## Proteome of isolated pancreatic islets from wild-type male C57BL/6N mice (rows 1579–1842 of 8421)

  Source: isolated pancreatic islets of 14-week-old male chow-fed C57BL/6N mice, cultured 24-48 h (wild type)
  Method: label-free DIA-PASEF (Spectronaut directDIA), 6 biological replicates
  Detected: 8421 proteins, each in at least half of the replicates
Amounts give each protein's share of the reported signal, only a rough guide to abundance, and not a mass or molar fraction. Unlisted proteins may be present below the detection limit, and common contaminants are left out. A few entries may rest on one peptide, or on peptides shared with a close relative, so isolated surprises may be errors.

1579. Tmem11	0.013%
1580. Bub3	0.013%
1581. Dguok	0.013%
1582. Nit1	0.013%
1583. Birc6	0.013%
1584. Skic8	0.013%
1585. Srrt	0.013%
1586. Grhpr	0.013%
1587. Ptpn23	0.013%
1588. Hacd2	0.013%
1589. Pfn2	0.013%
1590. Hmgn5	0.013%
1591. Smarcc2	0.013%
1592. Elp2	0.013%
1593. Gnptg	0.013%
1594. Dst	0.013%
1595. Tubb4a	0.013%
1596. Rps6ka3	0.013%
1597. Csnk2b	0.013%
1598. Snx9	0.013%
1599. Mapt	0.013%
1600. Vamp7	0.013%
1601. Lrrc57	0.013%
1602. Tm9sf4	0.013%
1603. Itm2b	0.013%
1604. Pfkp	0.013%
1605. Mtch2	0.013%
1606. Ranbp3	0.013%
1607. Ap3b2	0.013%
1608. Stx6	0.013%
1609. Bet1	0.013%
1610. Hook1	0.013%
1611. Nop58	0.013%
1612. Hspa12a	0.013%
1613. Prdx4	0.013%
1614. Papola	0.013%
1615. Pitpnb	0.013%
1616. Cyp20a1	0.013%
1617. Pycr1	0.013%
1618. Safb	0.013%
1619. Gpc4	0.013%
1620. Pitpna	0.013%
1621. Ptpn6	0.013%
1622. Csnk2a2	0.013%
1623. Tnpo1	0.013%
1624. Nup54	0.013%
1625. Hip1r	0.013%
1626. Igfals	0.013%
1627. Hsd17b4	0.013%
1628. Timm10	0.013%
1629. Mtx1	0.013%
1630. Kras	0.013%
1631. Prpf6	0.013%
1632. Q6PIU9 (Uncharacterized protein FLJ45252 homolog)	0.013%
1633. Aip	0.012%
1634. Jpt2	0.012%
1635. Hsbp1	0.012%
1636. Rufy2	0.012%
1637. Pik3r4	0.012%
1638. Kctd12	0.012%
1639. Marcks	0.012%
1640. Arhgap35	0.012%
1641. Actl6a	0.012%
1642. Rab3c	0.012%
1643. Lsm6	0.012%
1644. Sf3b6	0.012%
1645. Cystm1	0.012%
1646. Nedd4	0.012%
1647. Cab39	0.012%
1648. Mthfd2	0.012%
1649. Serpinh1	0.012%
1650. Tjp1	0.012%
1651. Dennd4c	0.012%
1652. Sf3a3	0.012%
1653. Upf1	0.012%
1654. Cul5	0.012%
1655. Gpx4	0.012%
1656. Aprt	0.012%
1657. Map2k1	0.012%
1658. Galc	0.012%
1659. Atxn2l	0.012%
1660. Emc1	0.012%
1661. Arfgef2	0.012%
1662. Prpsap1	0.012%
1663. Extl2	0.012%
1664. Rnf148	0.012%
1665. Spp1	0.012%
1666. Afm	0.012%
1667. Lima1	0.012%
1668. Aarsd1	0.012%
1669. Cd2ap	0.012%
1670. Copz2	0.012%
1671. Vac14	0.012%
1672. Gnb1	0.012%
1673. Cog1	0.012%
1674. H2ac21	0.012%
1675. Glrx5	0.012%
1676. Smim11	0.012%
1677. Spock1	0.012%
1678. Xpnpep1	0.012%
1679. Lztfl1	0.012%
1680. Lnpep	0.012%
1681. Psmd7	0.012%
1682. Eipr1	0.012%
1683. Exoc8	0.012%
1684. Dek	0.012%
1685. Csnk2a1	0.012%
1686. Mcat	0.012%
1687. Cdv3	0.012%
1688. Hagh	0.012%
1689. Ccdc6	0.012%
1690. Wdr11	0.012%
1691. Gnpda1	0.012%
1692. Ppm1a	0.012%
1693. Thrap3	0.012%
1694. Cops5	0.012%
1695. Sdf4	0.012%
1696. Jagn1	0.012%
1697. Dnm2	0.012%
1698. Rab3b	0.012%
1699. Eif5b	0.012%
1700. Rpl26	0.012%
1701. Eloc	0.012%
1702. Plxnb2	0.012%
1703. Ndufb9	0.012%
1704. Rab22a	0.012%
1705. Ncbp1	0.012%
1706. Dus3l	0.012%
1707. Farsa	0.012%
1708. Crocc	0.012%
1709. Dmxl2	0.012%
1710. Nptxr	0.012%
1711. Wdr7	0.012%
1712. Clip1	0.012%
1713. Csrp1	0.012%
1714. Polr2b	0.012%
1715. Scyl1	0.012%
1716. Fip1l1	0.012%
1717. Enpp5	0.012%
1718. Acsf3	0.012%
1719. Mospd2	0.012%
1720. Tjp2	0.012%
1721. Parp1	0.012%
1722. Ap1g1	0.012%
1723. Mob4	0.012%
1724. Bag5	0.012%
1725. Calu	0.011%
1726. Psmf1	0.011%
1727. Plec	0.011%
1728. Mtap	0.011%
1729. Sipa1l3	0.011%
1730. Cpsf6	0.011%
1731. Ap2a1	0.011%
1732. Mboat7	0.011%
1733. Glt8d1	0.011%
1734. Man1a1	0.011%
1735. Pmpcb	0.011%
1736. Rcn1	0.011%
1737. Itpr3	0.011%
1738. Nampt	0.011%
1739. Uqcrq	0.011%
1740. Ccdc22	0.011%
1741. Srsf6	0.011%
1742. Kif1a	0.011%
1743. Snrpd3	0.011%
1744. Bltp2	0.011%
1745. Mydgf	0.011%
1746. Gna11	0.011%
1747. Gnb2	0.011%
1748. Gfm2	0.011%
1749. Emc2	0.011%
1750. Cog4	0.011%
1751. Vti1b	0.011%
1752. Gusb	0.011%
1753. Tmem63a	0.011%
1754. Scpep1	0.011%
1755. Abcb9	0.011%
1756. Q8VE95 (UPF0598 protein C8orf82 homolog)	0.011%
1757. Pamr1	0.011%
1758. Cul1	0.011%
1759. Psme3	0.011%
1760. Vamp4	0.011%
1761. Snx12	0.011%
1762. Basp1	0.011%
1763. Ndufa3	0.011%
1764. Aimp2	0.011%
1765. Cacna2d1	0.011%
1766. Serpina10	0.011%
1767. Vrk1	0.011%
1768. C1qbp	0.011%
1769. Dnm1l	0.011%
1770. Mapre3	0.011%
1771. Fam20b	0.011%
1772. Gga1	0.011%
1773. Snap47	0.011%
1774. Tomm22	0.011%
1775. Naa25	0.011%
1776. Cul4b	0.011%
1777. Cox6b1	0.011%
1778. Tial1	0.011%
1779. Nqo2	0.011%
1780. Rgn	0.011%
1781. Gatm	0.011%
1782. Triap1	0.011%
1783. Erlec1	0.011%
1784. Dbnl	0.011%
1785. Ap2a2	0.011%
1786. Epcam	0.011%
1787. Sh3gl1	0.011%
1788. Ptpn1	0.011%
1789. G6pc2	0.011%
1790. Qsox2	0.011%
1791. Gmfb	0.011%
1792. Necap1	0.011%
1793. Gtf2i	0.011%
1794. Mars1	0.011%
1795. Mmab	0.011%
1796. Cog7	0.011%
1797. Strn3	0.011%
1798. Clptm1l	0.011%
1799. Ugt2a3	0.011%
1800. Sult1d1	0.011%
1801. Rusf1	0.011%
1802. Man2a1	0.011%
1803. Ppox	0.011%
1804. Atp9a	0.011%
1805. Tpm4	0.011%
1806. Cnpy3	0.011%
1807. Uchl1	0.011%
1808. Ap1m2	0.011%
1809. Reep6	0.011%
1810. Ugp2	0.011%
1811. Dynll1	0.011%
1812. Klc3	0.011%
1813. Poldip2	0.011%
1814. Usp9x	0.011%
1815. Fgg	0.011%
1816. Farp1	0.011%
1817. Ccar1	0.011%
1818. Ebp	0.011%
1819. Exoc4	0.011%
1820. Fdxr	0.011%
1821. Gale	0.011%
1822. Rps6kb1	0.011%
1823. Itgav	0.011%
1824. Lrrfip2	0.011%
1825. Lap3	0.011%
1826. Cers6	0.011%
1827. Scamp4	0.011%
1828. Pomgnt2	0.011%
1829. Dr1	0.011%
1830. Gstk1	0.011%
1831. Rps29	0.011%
1832. Arfgef1	0.011%
1833. Pi4ka	0.011%
1834. Coa3	0.011%
1835. Klc2	0.011%
1836. Phactr1	0.01%
1837. Ppp2r2d	0.01%
1838. Mat2a	0.01%
1839. Gprin1	0.01%
1840. Snx30	0.01%
1841. Fam169a	0.01%
1842. Itgb1	0.01%